PE 40:7

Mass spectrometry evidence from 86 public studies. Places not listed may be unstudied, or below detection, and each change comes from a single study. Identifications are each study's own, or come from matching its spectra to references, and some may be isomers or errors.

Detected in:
liver (Mus musculus) [14 studies]
blood plasma (Homo sapiens) [7 studies]
blood plasma (Mus musculus) [4 studies]
blood serum (Homo sapiens) [3 studies]
skeletal muscle (Mus musculus) [3 studies]
retina (Mus musculus) [3 studies]
sciatic nerve (Mus musculus) [3 studies]
cerebral cortex (Mus musculus) [3 studies]
blood serum (Mus musculus) [3 studies]
brain (Mus musculus) [3 studies]
Huh-7 Lok cells (Homo sapiens) [2 studies]
kidney (Mus musculus) [2 studies]
basal ganglia (Mus musculus) [2 studies]
cerebellum (Mus musculus) [2 studies]
hippocampus (Mus musculus) [2 studies]
hypothalamus (Mus musculus) [2 studies]
medulla (Mus musculus) [2 studies]
midbrain (Mus musculus) [2 studies]
olfactory bulb (Mus musculus) [2 studies]
pons (Mus musculus) [2 studies]
thalamus (Mus musculus) [2 studies]
lung (Mus musculus) [2 studies]
heart (Mus musculus) [2 studies]
eggs (Aedes albopictus) [1 study]
blood plasma (Bos taurus) [1 study]
larva (Danio rerio) [1 study]
whole body (Haemonchus contortus) [1 study]
urine (Homo sapiens) [1 study]
white adipose tissue (Homo sapiens) [1 study]
Huh7 cells (Homo sapiens) [1 study]
subcutaneous adipose tissue (Homo sapiens) [1 study]
GSC 8-11 cells (Homo sapiens) [1 study]
pancreatic cyst fluid (Homo sapiens) [1 study]
skeletal muscle (Homo sapiens) [1 study]
muscle (Homo sapiens) [1 study]
liver (Homo sapiens) [1 study]
BT-549 cells (Homo sapiens) [1 study]
prostate (Homo sapiens) [1 study]
22Rv1 cells (Homo sapiens) [1 study]
BE(1)N cells (Homo sapiens) [1 study]
BE(2) cells (Homo sapiens) [1 study]
CHLA-122 cells (Homo sapiens) [1 study]
CHLA-136 cells (Homo sapiens) [1 study]
CHLA-15 cells (Homo sapiens) [1 study]
CHLA-20 cells (Homo sapiens) [1 study]
COG-N-144 cells (Homo sapiens) [1 study]
COG-N-145 cells (Homo sapiens) [1 study]
hepatocytes (Homo sapiens) [1 study]
umbilical cord blood plasma (Homo sapiens) [1 study]
cord blood plasma (Homo sapiens) [1 study]
HOG cells (Homo sapiens) [1 study]
brain organoids (Homo sapiens) [1 study]
neutrophils (Homo sapiens) [1 study]
hippocampus (Homo sapiens) [1 study]
iPSC-derived microglia (Homo sapiens) [1 study]
frontal cortex (Homo sapiens) [1 study]
HEK293 cells (Homo sapiens) [1 study]
microglia (Homo sapiens) [1 study]
C2C12 cells (Mus musculus) [1 study]
brown adipose tissue (Mus musculus) [1 study]
white adipose tissue (Mus musculus) [1 study]
embryonic fibroblasts (Mus musculus) [1 study]
embryonic stem cells (Mus musculus) [1 study]
induced pluripotent stem cells (Mus musculus) [1 study]
dorsal root ganglion (Mus musculus) [1 study]
macrophages (Mus musculus) [1 study]
epididymal adipose tissue (Mus musculus) [1 study]
cortical neurons (Mus musculus) [1 study]
activated B cells (Mus musculus) [1 study]
CH12 cells (Mus musculus) [1 study]
lung (Mus musculus with Mycobacterium tuberculosis) [1 study]
spinal cord (Mus musculus) [1 study]
mPDAC1 cells (Mus musculus) [1 study]
pancreatic tumor cancer cells (Mus musculus) [1 study]
pancreatic cancer cells (Mus musculus) [1 study]
embryonic cerebral cortex (Mus musculus) [1 study]
microglia (Mus musculus) [1 study]
cortex (Mus musculus) [1 study]
blood plasma (Rattus norvegicus) [1 study]
supraspinatus muscle (Rattus norvegicus) [1 study]
distal colon (Rattus norvegicus) [1 study]
colon (Rattus norvegicus) [1 study]
intestinal neoplasm (Rattus norvegicus) [1 study]
blood serum (Rattus norvegicus) [1 study]
hippocampus (Rattus norvegicus) [1 study]
gastrocnemius muscle (Rattus norvegicus) [1 study]
heart (Rattus norvegicus) [1 study]
kidney (Rattus norvegicus) [1 study]
lung (Rattus norvegicus) [1 study]
liver (Rattus norvegicus) [1 study]
adult female worms (Schistosoma mansoni) [1 study]
cultured cells (Trypanosoma brucei brucei) [1 study]
optic tectum (Xenopus laevis) [1 study]

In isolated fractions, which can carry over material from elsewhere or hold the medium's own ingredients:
corpus luteum, lipid droplets (Bos taurus) [1 study]
frontal cortex, extracellular vesicles (Homo sapiens) [1 study]
skeletal muscle, mitochondria (Mus musculus) [1 study]
gastrocnemius muscle, mitochondria (Rattus norvegicus) [1 study]

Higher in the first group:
ascorbate vs no ascorbate (24 h) — unpaired adult female Schistosoma mansoni worms cultured in vitro — 4.1× (n=5)
db/db diabetic vs db/m control — blood plasma of mice — 2.5× (n=5)
delivery vs first trimester — maternal blood plasma from pregnant women — 1.7× (n=56)
delivery vs first trimester — plasma of pregnant women — 1.6× (n=44)
deoxycholic acid in drinking water vs plain water, both on high-fat diet — serum of adult male C57BL/6 mice — 1.7× (n=11)
BAY 2402234 vs DMSO, in empty-vector cells — human HOG oligodendroglioma cells expressing empty vector — 1.6× (n=8)
BAY 2402234 vs DMSO, in IDH1 R132H cells — human HOG oligodendroglioma cells expressing IDH1 R132H — 1.8× (n=8)
arginine supplementation (1.149 mM) vs none, in TIFM with lipid-replete serum — KrasG12D; Trp53-null mouse pancreatic ductal adenocarcinoma cells (mPDAC1) cultured in TIFM supplemented with 1.149 mM arginine vs KrasG12D; Trp53-null mouse pancreatic ductal adenocarcinoma cells (mPDAC1) cultured in TIFM — 1.8× (n=3)

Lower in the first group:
high-fat diet vs chow diet, both with plain water — serum of adult male C57BL/6 mice — 1.6× (n=11)
infarct region 24 h after ischemia/reperfusion vs sham control — left ventricle heart tissue of mice — 1.7× (n=6)
infarct region 3 days after ischemia/reperfusion vs sham control — left ventricle heart tissue of mice — 3.3× (n=6)
infarct region 7 days after ischemia/reperfusion vs sham control — left ventricle heart tissue of mice — 3.3× (n=6)
border region 3 days after ischemia/reperfusion vs sham control — left ventricle heart tissue of mice — 2.9× (n=6)
CHCHD10 S55L mutant vs wild type, both on control diet — heart of 75-day-old mice — 2.1× (n=8)
IDH1 R132H vs empty vector, both with DMSO — human HOG oligodendroglioma cells expressing IDH1 R132H vs human HOG oligodendroglioma cells expressing empty vector — 1.6× (n=8)
TgLC (tamoxifen-induced LIF) vs TgL control, both fasted — liver of TgL and TgLC transgenic mice injected with tamoxifen — 1.7× (n=8)
TgLC (tamoxifen-induced LIF) vs TgL control, both fed — liver of TgL and TgLC transgenic mice injected with tamoxifen — 1.7× (n=8)
focal segmental glomerulosclerosis vs healthy — human urine — 7.4× (n=9)

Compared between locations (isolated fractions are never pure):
cerebellum vs cerebral cortex — brain regions of 92-week-old wild-type C57BL/6N mice — 1.9× lower (n=16)
cord blood vs first trimester maternal plasma — Homo sapiens — 2.2× lower (n=44)
infarct vs remote region 3 days after ischemia/reperfusion — left ventricle heart tissue of mice — 1.7× lower (n=6)
olfactory bulb vs cerebral cortex — brain regions of 92-week-old wild-type C57BL/6N mice — 1.6× lower (n=15)